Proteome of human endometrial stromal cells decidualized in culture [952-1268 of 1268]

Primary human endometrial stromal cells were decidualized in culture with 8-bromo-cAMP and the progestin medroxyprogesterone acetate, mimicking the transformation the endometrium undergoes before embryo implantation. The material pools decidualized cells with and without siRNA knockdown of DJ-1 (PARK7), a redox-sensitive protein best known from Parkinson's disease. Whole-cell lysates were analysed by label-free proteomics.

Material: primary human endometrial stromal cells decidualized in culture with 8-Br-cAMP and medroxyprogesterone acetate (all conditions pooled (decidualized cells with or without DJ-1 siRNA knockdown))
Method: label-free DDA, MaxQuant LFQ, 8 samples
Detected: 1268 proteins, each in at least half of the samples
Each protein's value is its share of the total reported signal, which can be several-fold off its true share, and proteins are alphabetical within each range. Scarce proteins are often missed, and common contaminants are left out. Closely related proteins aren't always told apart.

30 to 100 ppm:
ATP-binding cassette sub-family E member 1 (ABCE1); Golgi resident protein GCP60 (ACBD3); Low molecular weight phosphotyrosine protein phosphatase (ACP1); Alpha-adducin (ADD1); Acireductone dioxygenase (ADI1); Adenosine kinase (ADK); Adenylate kinase 2, mitochondrial (AK2); THO complex subunit 4 (ALYREF); Acidic leucine-rich nuclear phosphoprotein 32 family member A (ANP32A); AP-1 complex subunit beta-1 (AP1B1); AP-2 complex subunit mu (AP2M1); AP-2 complex subunit sigma (AP2S1); AP-3 complex subunit beta-1 (AP3B1); AP-3 complex subunit mu-1 (AP3M1); Acylamino-acid-releasing enzyme (APEH); DCC-interacting protein 13-beta (APPL2); ADP-ribosylation factor GTPase-activating protein 1 (ARFGAP1); Arfaptin-1 (ARFIP1); Rho GDP-dissociation inhibitor 2 (ARHGDIB); ADP-ribosylation factor-like protein 1 (ARL1).
Damage-control phosphatase ARMT1 (ARMT1); ATPase family AAA domain-containing protein 3A (ATAD3A/ATAD3B); V-type proton ATPase subunit E 1 (ATP6V1E1); Dehydrogenase/reductase SDR family member 6 (BDH2); Transcription factor BTF3 (BTF3); Multifunctional protein CAD (CAD); Catalase (CAT); Caveolae-associated protein 2 (CAVIN2); Charged multivesicular body protein 1b (CHMP1B); Clathrin light chain B (CLTB); 2',3'-cyclic-nucleotide 3'-phosphodiesterase (CNP); Collagen alpha-2(IV) chain (COL4A2); Collagen alpha-1(V) chain (COL5A1); Collagen alpha-2(V) chain (COL5A2); COP9 signalosome complex subunit 2 (COPS2); COP9 signalosome complex subunit 5 (COPS5); COP9 signalosome complex subunit 6 (COPS6); Carboxypeptidase Q (CPQ); Alpha-crystallin B chain (CRYAB); Cold shock domain-containing protein E1 (CSDE1).
Exportin-2 (CSE1L); Collagen triple helix repeat-containing protein 1 (CTHRC1); Cytochrome c1, heme protein, mitochondrial (CYC1); CXXC motif containing zinc binding protein (CZIB); Deoxycytidylate deaminase (DCTD); Dynamin-1-like protein (DNM1L); Dual specificity protein phosphatase 3 (DUSP3); Endothelin-converting enzyme 1 (ECE1); Enoyl-CoA delta isomerase 1, mitochondrial (ECI1); Endothelial differentiation-related factor 1 (EDF1); EGF-like repeat and discoidin I-like domain-containing protein 3 (EDIL3); Eukaryotic translation initiation factor 2 subunit 2 (EIF2S2); Eukaryotic translation initiation factor 3 subunit J (EIF3J); Eukaryotic translation initiation factor 3 subunit K (EIF3K); Eukaryotic initiation factor 4A-III (EIF4A3); Eukaryotic translation initiation factor 4B (EIF4B); Eukaryotic translation initiation factor 4E (EIF4E); RNA-binding protein EWS (EWSR1); Fatty acid-binding protein, adipocyte (FABP4/PMP2); Ubiquitin-like FUBI-ribosomal protein eS30 fusion protein (FAU).
Peptidyl-prolyl cis-trans isomerase FKBP8 (FKBP8); Fibronectin type-III domain-containing protein 3A (FNDC3A); Far upstream element-binding protein 1 (FUBP1); RNA-binding protein FXR1 (FXR1/FXR2); Trifunctional purine biosynthetic protein adenosine-3 (GART); ATPase GET3 (GET3); Glycerol kinase (GK/GK3); Golgi apparatus protein 1 (GLG1); Guanine nucleotide-binding protein G(q) subunit alpha (GNAQ); Golgi-associated PDZ and coiled-coil motif-containing protein (GOPC); Phospholipid hydroperoxide glutathione peroxidase GPX4 (GPX4); Growth factor receptor-bound protein 2 (GRB2); Eukaryotic peptide chain release factor GTP-binding subunit ERF3A (GSPT1); Glutathione synthetase (GSS); Very-long-chain (3R)-3-hydroxyacyl-CoA dehydratase 3 (HACD3); Hydroxyacyl-coenzyme A dehydrogenase, mitochondrial (HADH); Hydroxymethylglutaryl-CoA lyase, mitochondrial (HMGCL); Hydroxymethylglutaryl-CoA synthase, cytoplasmic (HMGCS1); Heterogeneous nuclear ribonucleoprotein F (HNRNPF); Hippocalcin-like protein 1 (HPCAL1/HPCA/NCALD).
11-beta-hydroxysteroid dehydrogenase 1 (HSD11B1); Protein HTATIP2 (HTATIP2); Intercellular adhesion molecule 1 (ICAM1); Cation-independent mannose-6-phosphate receptor (IGF2R); Jupiter microtubule associated homolog 1 (JPT1); Kinesin light chain 1 (KLC1); LEM domain-containing protein 2 (LEMD2); LIM and senescent cell antigen-like-containing domain protein 1 (LIMS1); Lamin-B1 (LMNB1); Lon protease homolog, mitochondrial (LONP1); Protein-lysine 6-oxidase (LOX); Microtubule-associated protein 1 light chain 3 beta (MAP1LC3B/MAP1LC3B2/MAP1LC3A); MARCKS-related protein (MARCKSL1); Malignant T-cell-amplified sequence 1 (MCTS1/MCTS2); Monoglyceride lipase (MGLL); C-type mannose receptor 2 (MRC2); Unconventional myosin-Ib (MYO1B); Alpha-N-acetylglucosaminidase (NAGLU); Neutral cholesterol ester hydrolase 1 (NCEH1); BOS complex subunit NCLN (NCLN).
NADH dehydrogenase [ubiquinone] 1 alpha subcomplex subunit 5 (NDUFA5); NADH dehydrogenase [ubiquinone] 1 alpha subcomplex subunit 6 (NDUFA6); Acyl carrier protein, mitochondrial (NDUFAB1); NADH dehydrogenase [ubiquinone] iron-sulfur protein 3, mitochondrial (NDUFS3); Adaptin ear-binding coat-associated protein 2 (NECAP2); Nexilin (NEXN); Omega-amidase NIT2 (NIT2); Glycylpeptide N-tetradecanoyltransferase 1 (NMT1); Ribosyldihydronicotinamide dehydrogenase [quinone] (NQO2); Cleavage and polyadenylation specificity factor subunit 5 (NUDT21); OCIA domain-containing protein 1 (OCIAD1); 2-oxoglutarate dehydrogenase complex component E1 (OGDH); Succinyl-CoA:3-ketoacid coenzyme A transferase 1, mitochondrial (OXCT1); Serine/threonine-protein kinase OSR1 (OXSR1); Polyadenylate-binding protein 4 (PABPC4); Platelet-activating factor acetylhydrolase IB subunit alpha1 (PAFAH1B3); PALM2-AKAP2 fusion protein (PALM2AKAP2); 28 kDa heat- and acid-stable phosphoprotein (PDAP1); Platelet-derived growth factor receptor beta (PDGFRB); PDZ and LIM domain protein 2 (PDLIM2).
Prefoldin subunit 1 (PFDN1); Phosphoglucomutase-1 (PGM1); Phosphopentomutase (PGM2); Phosphatidylinositol-binding clathrin assembly protein (PICALM); Presequence protease, mitochondrial (PITRM1); 5'-3' exonuclease PLD3 (PLD3); NADPH--cytochrome P450 reductase (POR); Prolyl endopeptidase (PREP); Pre-mRNA-processing factor 19 (PRPF19); 26S proteasome non-ATPase regulatory subunit 7 (PSMD7); Peroxidasin homolog (PXDN); Glycogen phosphorylase, liver form (PYGL); Dihydropteridine reductase (QDPR); Nicotinate-nucleotide pyrophosphorylase [carboxylating] (QPRT); Ras-related protein Rab-10 (RAB10); Ras-related protein Rab-13 (RAB13); Rap1 GTPase-GDP dissociation stimulator 1 (RAP1GDS1); Reticulocalbin-2 (RCN2); Radixin (RDX); Rho-related GTP-binding protein RhoC (RHOC).
Regulator of microtubule dynamics protein 1 (RMDN1); Aminopeptidase B (RNPEP); Reticulon-3 (RTN3); Phosphatidylinositol-3-phosphatase SAC1 (SACM1L); Small COPII coat GTPase SAR1A (SAR1A/SAR1B); Ribosome maturation protein SBDS (SBDS); Retinoid-inducible serine carboxypeptidase (SCPEP1); Succinate dehydrogenase [ubiquinone] iron-sulfur subunit, mitochondrial (SDHB); Nucleotide exchange factor SIL1 (SIL1); Monocarboxylate transporter 4 (SLC16A3); Neutral amino acid transporter B(0) (SLC1A5); Adenosine 3'-phospho 5'-phosphosulfate transporter 1 (SLC35B2); Sorting nexin-2 (SNX2); Signal recognition particle subunit SRP54 (SRP54); Signal recognition particle subunit SRP68 (SRP68); Serine/arginine-rich splicing factor 2 (SRSF2); Signal transducer and activator of transcription 3 (STAT3); TIP41-like protein (TIPRL); Transmembrane protein 214 (TMEM214); Lamina-associated polypeptide 2, isoforms beta/gamma (TMPO).
Thioredoxin-related transmembrane protein 1 (TMX1); Torsin-1A-interacting protein 1 (TOR1AIP1); Quinone oxidoreductase PIG3 (TP53I3); Transformer-2 protein homolog beta (TRA2B); Thioredoxin, mitochondrial (TXN2); Ubiquitin-conjugating enzyme E2 variant 2 (UBE2V2); Ubiquitin recognition factor in ER-associated degradation protein 1 (UFD1); E3 UFM1-protein ligase 1 (UFL1); Regulator of nonsense transcripts 1 (UPF1); Protein VAC14 homolog (VAC14); Vesicle-associated membrane protein-associated protein B/C (VAPB); Exportin-1 (XPO1); Protein YIPF5 (YIPF5); CAAX prenyl protease 1 homolog (ZMPSTE24).

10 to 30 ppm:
Apoptotic chromatin condensation inducer in the nucleus (ACIN1); Acyl-coenzyme A thioesterase 13 (ACOT13); Gamma-adducin (ADD3); Aldehyde dehydrogenase X, mitochondrial (ALDH1B1); Angiopoietin-1 (ANGPT1); Anoctamin-10 (ANO10); Acidic leucine-rich nuclear phosphoprotein 32 family member B (ANP32B); Anthrax toxin receptor 1 (ANTXR1); AP-3 complex subunit delta-1 (AP3D1); DNA repair nuclease/redox regulator APEX1 (APEX1).
Armadillo repeat-containing X-linked protein 3 (ARMCX3); Plasma membrane calcium-transporting ATPase 4 (ATP2B4); ATP synthase F(1) complex subunit delta, mitochondrial (ATP5F1D); Flavin reductase (NADPH) (BLVRB); 3'(2'),5'-bisphosphate nucleotidase 1 (BPNT1); Leukocyte surface antigen CD47 (CD47); CDK5 regulatory subunit-associated protein 3 (CDK5RAP3); Chitinase domain-containing protein 1 (CHID1); Charged multivesicular body protein 4b (CHMP4B); Clathrin interactor 1 (CLINT1).
Carnitine O-palmitoyltransferase 1, liver isoform (CPT1A); Crk-like protein (CRKL); Quinone oxidoreductase (CRYZ); Casein kinase II subunit alpha (CSNK2A1/CSNK2A3); Casein kinase II subunit beta (CSNK2B); NADH-cytochrome b5 reductase 1 (CYB5R1); Dynactin subunit 4 (DCTN4); Delta(24)-sterol reductase (DHCR24); 7-dehydrocholesterol reductase (DHCR7); Dehydrogenase/reductase SDR family member 7 (DHRS7).
Diablo IAP-binding mitochondrial protein (DIABLO); DnaJ homolog subfamily B member 4 (DNAJB4); Dipeptidyl peptidase 2 (DPP7); Cytoplasmic dynein 1 light intermediate chain 1 (DYNC1LI1); Very long chain fatty acid elongase 1 (ELOVL1); Emerin (EMD); Protein enabled homolog (ENAH); Endoglin (ENG); Erlin-1 (ERLIN1); Phenylalanine--tRNA ligase alpha subunit (FARSA).
Fibroblast growth factor 2 (FGF2); Four and a half LIM domains protein 1 (FHL1); Stalled ribosome sensor GCN1 (GCN1); GMP synthase [glutamine-hydrolyzing] (GMPS); Glucosamine-6-phosphate deaminase 2 (GNPDA2); Vesicle transport protein GOT1B (GOLT1B); Golgi SNAP receptor complex member 2 (GOSR2); Glypican-1 (GPC1); GrpE protein homolog 1, mitochondrial (GRPEL1); Guanylate kinase (GUK1).
HLA class I histocompatibility antigen, C alpha chain (HLA-C); High mobility group protein B2 (HMGB2); Heterogeneous nuclear ribonucleoprotein A0 (HNRNPA0); Heterogeneous nuclear ribonucleoprotein H2 (HNRNPH2); Hypoxanthine-guanine phosphoribosyltransferase (HPRT1); Inositol monophosphatase 1 (IMPA1); Inosine-5'-monophosphate dehydrogenase 1 (IMPDH1); Isochorismatase domain-containing protein 2 (ISOC2); Intersectin-1 (ITSN1); Importin subunit alpha-4 (KPNA3).
Ragulator complex protein LAMTOR5 (LAMTOR5); Galectin-3-binding protein (LGALS3BP); LIM and cysteine-rich domains protein 1 (LMCD1); LIM domain only protein 7 (LMO7); Leiomodin-1 (LMOD1); Endoplasmic reticulum junction formation protein lunapark (LNPK); Leucine-rich repeat-containing protein 47 (LRRC47); Dolichyl-diphosphooligosaccharide--protein glycosyltransferase subunit MAGT1 (MAGT1); Beta-mannosidase (MANBA); Microtubule-associated protein 1A (MAP1A).
Microtubule-associated protein 1B (MAP1B); LRP chaperone MESD (MESD); Methionine aminopeptidase 2 (METAP2); Mannose-P-dolichol utilization defect 1 protein (MPDU1); Monofunctional C1-tetrahydrofolate synthase, mitochondrial (MTHFD1L); NADH dehydrogenase [ubiquinone] 1 alpha subcomplex subunit 2 (NDUFA2); Cytochrome c oxidase subunit NDUFA4 (NDUFA4); Neuroplastin (NPTN); Sterol-4-alpha-carboxylate 3-dehydrogenase, decarboxylating (NSDHL); Pyruvate carboxylase, mitochondrial (PC).
Pyruvate dehydrogenase E1 component subunit alpha, somatic form, mitochondrial (PDHA1/PDHA2); Glucose 1,6-bisphosphate synthase (PGM2L1); D-3-phosphoglycerate dehydrogenase (PHGDH); Phosphomannomutase 2 (PMM2); Mitochondrial-processing peptidase subunit alpha (PMPCA); Mitochondrial-processing peptidase subunit beta (PMPCB); Phostensin (PPP1R18); Serine/threonine-protein phosphatase 2A 55 kDa regulatory subunit B alpha isoform (PPP2R2A); Protein phosphatase 3 catalytic subunit alpha (PPP3CA); cAMP-dependent protein kinase type I-alpha regulatory subunit (PRKAR1A).
DNA-dependent protein kinase catalytic subunit (PRKDC); Protein arginine N-methyltransferase 5 (PRMT5); Poliovirus receptor (PVR); Pyrroline-5-carboxylate reductase 2 (PYCR2); Ras-related protein Rab-23 (RAB23); Ras-related protein Rab-34 (RAB34); GTP-binding protein Rheb (RHEB); Transforming protein RhoA (RHOA); Ras-related GTP-binding protein A (RRAGA/RRAGB); SAP domain-containing ribonucleoprotein (SARNP).
Stromal cell-derived factor 2 (SDF2); 45 kDa calcium-binding protein (SDF4); Protein transport protein Sec16A (SEC16A); Translocation protein SEC62 (SEC62); Translocation protein SEC63 homolog (SEC63); Small glutamine-rich tetratricopeptide repeat-containing protein alpha (SGTA); Solute carrier family 2, facilitated glucose transporter member 1 (SLC2A1); Sorting nexin-9 (SNX9); Signal peptidase complex subunit 1 (SPCS1); Signal recognition particle 19 kDa protein (SRP19).
Signal recognition particle receptor subunit alpha (SRPRA); Succinate--CoA ligase [ADP/GDP-forming] subunit alpha, mitochondrial (SUCLG1); Protein SGT1 homolog (SUGT1); Inactive C-alpha-formylglycine-generating enzyme 2 (SUMF2); Synapse-associated protein 1 (SYAP1); TAR DNA-binding protein 43 (TARDBP); Tubulin-folding cofactor B (TBCB); Very-long-chain enoyl-CoA reductase (TECR); Trans-Golgi network integral membrane protein 2 (TGOLN2); Transmembrane 9 superfamily member 2 (TM9SF2).
Transmembrane protein 33 (TMEM33); Mitochondrial import receptor subunit TOM70 (TOMM70); Heat shock protein 75 kDa, mitochondrial (TRAP1); Elongation factor Ts, mitochondrial (TSFM); Translin (TSN); SUMO-activating enzyme subunit 2 (UBA2); NEDD8-conjugating enzyme Ubc12 (UBE2M); Ubiquilin-1 (UBQLN1); Ubiquitin carboxyl-terminal hydrolase isozyme L3 (UCHL3); Cytochrome b-c1 complex subunit Rieske, mitochondrial (UQCRFS1/UQCRFS1P1).
Ubiquitin carboxyl-terminal hydrolase 9X (USP9X/USP9Y); Vacuolar protein sorting-associated protein 4B (VPS4B/VPS4A/FIGNL1); Wolframin (WFS1); YTH domain-containing family protein 3 (YTHDF3/YTHDF1).

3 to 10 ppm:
Acid ceramidase (ASAH1); Collagen alpha-2(VI) chain (COL6A2); Cullin-5 (CUL5); Protein farnesyltransferase/geranylgeranyltransferase type-1 subunit alpha (FNTA); Golgin subfamily A member 2 (GOLGA2); KN motif and ankyrin repeat domain-containing protein 2 (KANK2); Core histone macro-H2A.1 (MACROH2A1); Phosphoserine aminotransferase (PSAT1); Apoptosis-associated speck-like protein containing a CARD (PYCARD).